## Mus musculus Cryl1 (Lambda-crystallin homolog) (entries 1 to 161 of 322)

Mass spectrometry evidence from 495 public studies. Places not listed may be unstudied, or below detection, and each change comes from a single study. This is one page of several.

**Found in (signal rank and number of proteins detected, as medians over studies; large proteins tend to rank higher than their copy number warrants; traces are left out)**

- late 1-cell embryo  rank 56 of 5200 (2 studies, 54 to 58)
- late 2-cell embryo  rank 61 of 5200 (2 studies, 53 to 69)
- MII oocytes  rank 56 of 3800 (4 studies, 53 to 77)
- oocytes and preimplantation embryos  rank 49 of 2600 (1 study)
- germinal vesicle oocytes  rank 64 of 3800 (2 studies, 56 to 71)
- 2-cell embryo  rank 52 of 1800 (2 studies, 52 to 53)
- 8-cell embryo  rank 58 of 1900 (4 studies, 52 to 67)
- morula  rank 68 of 2400 (4 studies, 56 to 110)
- metaphase II oocytes  rank 56 of 1600 (1 study)
- 1-cell embryo  rank 62 of 2000 (2 studies, 55 to 70)
- 4-cell embryo  rank 60 of 1700 (4 studies, 53 to 69)
- blastocyst  rank 100 of 4200 (5 studies, 75 to 560)
- microglia  rank 130 of 6000 (9 studies, middle half 110 to 190)
- peritoneal macrophages  rank 150 of 6800 (1 study)
- oocytes  rank 97 of 2000 (9 studies, middle half 79 to 180)
- full-grown oocytes  rank 130 of 3200 (2 studies, 74 to 180)
- kidney  rank 190 of 4800 (28 studies, middle half 160 to 210)
- cortical thymic epithelial cells  rank 220 of 2900 (1 study)
- kidney tubules  rank 350 of 6100 (2 studies, 340 to 360)
- kidney (Mus musculus with Mouse kidney parvovirus)  rank 220 of 2100 (1 study)
- large intestine  rank 440 of 7300 (1 study)
- kidney cortex  rank 270 of 1700 (2 studies, 100 to 440)
- peritoneal exudate cells  rank 450 of 4700 (1 study)
- cultured microglia  rank 550 of 7000 (1 study)
- distal colon  rank 520 of 6000 (1 study)
- proximal colon  rank 520 of 5900 (1 study)
- small intestine  rank 530 of 6000 (2 studies, 310 to 750)
- glomerulus  rank 440 of 4200 (5 studies, 250 to 1500)
- pancreatic islets  rank 530 of 5700 (6 studies, 310 to 2100)
- jejunum  rank 480 of 4500 (4 studies, 370 to 830)
- peritoneal mast cells  rank 530 of 4700 (1 study)
- cortical GFP-negative cells  rank 480 of 3900 (2 studies, 420 to 550)
- ovary  rank 640 of 6900 (2 studies, 360 to 920)
- intestine  rank 640 of 6000 (4 studies, 360 to 1300)
- trachea  rank 310 of 1300 (1 study)
- cecum  rank 590 of 4200 (1 study)
- kidney glomerulus  rank 860 of 8800 (1 study)
- dorsal root ganglion macrophages  rank 410 of 1900 (1 study)
- glomeruli  rank 960 of 9700 (1 study)
- tendon  rank 470 of 2300 (1 study)
- urine  rank 450 of 2000 (1 study)
- ileum  rank 690 of 3800 (2 studies, 540 to 830)
- inhibitory forebrain neurons  rank 770 of 3800 (1 study)
- thymus  rank 1100 of 7800 (3 studies, 1100 to 1600)
- blood plasma (Mus musculus with Candida albicans)  rank 280 of 450 (1 study)
- thoracic aorta  rank 1200 of 7900 (1 study)
- gonadal adipose tissue  rank 1100 of 6400 (1 study)
- splenic red pulp macrophages  rank 1100 of 6400 (1 study)
- colon  rank 810 of 3400 (11 studies, middle half 680 to 1200)
- prostate  rank 770 of 3100 (2 studies, 720 to 830)
- spinal cord macrophages  rank 1400 of 8400 (1 study)
- small intestine epithelium  rank 1000 of 4200 (2 studies, 470 to 1500)
- visceral adipose tissue  rank 1200 of 6300 (2 studies, 1100 to 1400)
- nucleus accumbens  rank 1100 of 5400 (1 study)
- nucleus pulposus  rank 1000 of 4300 (1 study)
- forebrain  rank 1400 of 7600 (1 study)
- preosteoclasts  rank 1200 of 5600 (1 study)
- alveolar macrophages  rank 1000 of 4000 (1 study)
- podocytes  rank 950 of 3500 (1 study)
- macrophages  rank 1200 of 5500 (2 studies, 840 to 1600)
- mesangial cells  rank 980 of 3500 (1 study)
- cochlea  rank 600 of 1300 (1 study)
- mini-oocytes  rank 1300 of 6000 (1 study)
- bone marrow monocytes  rank 1100 of 4100 (1 study)
- intestinal epithelial cells  rank 1400 of 7300 (1 study)
- feces (microbial community with Mus musculus)  rank 470 of 750 (1 study)
- subcutaneous adipose tissue  rank 1400 of 6200 (2 studies, 1200 to 1500)
- aorta  rank 1100 of 4000 (4 studies, 920 to 1700)
- sublingual gland  rank 1100 of 3900 (1 study)
- intestinal organoids  rank 1200 of 4600 (3 studies, 730 to 1300)
- marginal zone B cells  rank 1300 of 4900 (1 study)
- splenic marginal zone B cells  rank 1300 of 4900 (1 study)
- intestinal villus  rank 580 of 1000 (1 study)
- lung  rank 1400 of 5700 (18 studies, middle half 1200 to 1900)
- liver endothelial cells  rank 1200 of 4100 (1 study)
- saliva  rank 970 of 2700 (1 study)
- alveolar type 2 cells  rank 1100 of 3700 (1 study)
- spleen  rank 1600 of 7000 (10 studies, middle half 1200 to 2000)
- stomach  rank 1600 of 7700 (3 studies, 1100 to 1700)
- type II pneumocytes  rank 760 of 1600 (1 study)
- peripheral nerve  rank 1000 of 2900 (1 study)
- epididymal white adipose tissue  rank 1400 of 4800 (5 studies, 1200 to 1900)
- naive CD4+ T cells  rank 1200 of 3800 (3 studies, 730 to 1300)
- subcutaneous white adipose tissue  rank 1600 of 6100 (3 studies, 1300 to 1700)
- colon enterocytes  rank 780 of 1500 (1 study)
- reticulocytes  rank 1000 of 2700 (1 study)
- hematopoietic stem cells  rank 1500 of 5100 (2 studies, 1000 to 1900)
- colon epithelial cells  rank 1600 of 5800 (4 studies, 1300 to 3200)
- submandibular gland  rank 1400 of 3900 (1 study)
- cortex  rank 1400 of 4200 (3 studies, 1200 to 1900)
- Hoxb8-derived macrophages  rank 1600 of 5100 (2 studies, 1500 to 1800)
- bone marrow inflammatory monocytes  rank 1900 of 6700 (1 study)
- lung tumor  rank 1700 of 5500 (1 study)
- bone marrow  rank 2000 of 7600 (2 studies, 1400 to 2600)
- abscess interface (Mus musculus with Staphylococcus aureus)  rank 1100 of 2200 (1 study)
- bone marrow-derived macrophages  rank 1700 of 5600 (10 studies, middle half 1200 to 2100)
- adipose tissue  rank 1900 of 6500 (1 study)
- gonadal white adipocytes  rank 2000 of 7600 (1 study)
- colonic mucus  rank 900 of 1500 (1 study)
- colon absorptive progenitor cells  rank 950 of 1600 (1 study)
- spleen T cells  rank 1400 of 3300 (1 study)
- liver  rank 1700 of 5200 (73 studies, middle half 1300 to 2000)
- testis  rank 1800 of 5900 (7 studies, 840 to 3600)
- skin  rank 1800 of 5400 (2 studies, 1500 to 2100)
- cerebrospinal fluid  rank 1100 of 2200 (3 studies, 1100 to 1300)
- thalamus  rank 2300 of 8800 (1 study)
- colon crypt stem cells  rank 980 of 1600 (1 study)
- colon (Mus musculus with Citrobacter rodentium)  rank 1700 of 4700 (1 study)
- forebrain excitatory neurons  rank 1700 of 4700 (1 study)
- activated CD4+ T cells  rank 1700 of 4600 (2 studies, 1400 to 2000)
- osteoclasts  rank 1500 of 3400 (1 study)
- liver sinusoidal endothelial cells  rank 2000 of 6500 (1 study)
- brain  rank 1900 of 5600 (34 studies, middle half 1600 to 2100)
- spleen B cells  rank 2000 of 5900 (2 studies, 1800 to 2100)
- CD4+ T cells  rank 2200 of 7100 (7 studies, 1200 to 5200)
- brown adipose tissue  rank 1900 of 5600 (6 studies, 1100 to 2600)
- paw skin  rank 2200 of 6900 (2 studies, 2000 to 2300)
- B cells  rank 2000 of 6000 (3 studies, 1700 to 4200)
- cerebellum  rank 2000 of 5700 (8 studies, middle half 1800 to 2600)
- prefrontal cortex  rank 2000 of 5600 (4 studies, 1300 to 2200)
- hippocampus  rank 1800 of 4500 (36 studies, middle half 1400 to 2100)
- kidney abscess (Mus musculus with Staphylococcus aureus)  rank 1300 of 2100 (1 study)
- right atrium  rank 2000 of 5500 (2 studies, 1900 to 2100)
- skeletal muscle  rank 1800 of 4100 (4 studies, 1300 to 4000)
- blood basophils  rank 1700 of 3700 (1 study)
- ear dermis  rank 1200 of 2000 (1 study)
- sperm  rank 1800 of 4200 (3 studies, 1600 to 1800)
- left atrium  rank 2100 of 5300 (2 studies, 2000 to 2200)
- forearm bone  rank 2300 of 6400 (1 study)
- cecal submucosal edema  rank 1300 of 2100 (1 study)
- aortic arch  rank 1200 of 1700 (1 study)
- Paneth cells  rank 2000 of 4600 (1 study)
- back skin dermis  rank 1300 of 1900 (1 study)
- frontal cortex  rank 2200 of 5400 (2 studies, 700 to 3600)
- cerebral cortex  rank 2300 of 5800 (10 studies, middle half 1900 to 2600)
- naive CD8+ T cells  rank 2000 of 4700 (2 studies, 2000 to 2100)
- femur  rank 2400 of 6200 (1 study)
- corpus callosum  rank 2100 of 5100 (2 studies, 1900 to 2300)
- AML cells  rank 2200 of 5600 (1 study)
- preMegE bone marrow progenitors  rank 2000 of 4200 (1 study)
- glomerular endothelial cells  rank 1900 of 4000 (1 study)
- heart left ventricle  rank 2200 of 5100 (2 studies, 1900 to 2400)
- dentate gyrus granule cell layer  rank 1900 of 3700 (1 study)
- soleus muscle  rank 2200 of 5000 (3 studies, 1400 to 3200)
- Paneth cells (Mus musculus with Salmonella enterica)  rank 2100 of 4600 (1 study)
- RAW264.7 cells  rank 2300 of 5300 (3 studies, 1900 to 2500)
- MutuDC cells  rank 2500 of 6400 (1 study)
- circle of Willis  rank 2000 of 4000 (1 study)
- neural retina  rank 2600 of 6200 (2 studies, 2400 to 2700)
- pelvis  rank 2500 of 6100 (1 study)
- sciatic nerve  rank 2600 of 6400 (5 studies, 1100 to 2900)
- activated B cells  rank 2900 of 7800 (2 studies, 2600 to 3200)
- preCFU-E bone marrow progenitors  rank 2200 of 4400 (1 study)
- T cells  rank 2400 of 5100 (4 studies, 960 to 4800)
- dentate gyrus  rank 2100 of 3800 (2 studies, 1800 to 2400)
- dorsal root ganglion  rank 3000 of 7900 (3 studies, 2500 to 3500)
- olfactory bulb  rank 2400 of 4800 (2 studies, 1100 to 3600)
- midbrain  rank 2400 of 5100 (1 study)
- heart  rank 2500 of 5200 (8 studies, middle half 2200 to 2900)
- retina  rank 2600 of 5400 (6 studies, 1600 to 4000)
- spermatocytes  rank 2900 of 7000 (1 study)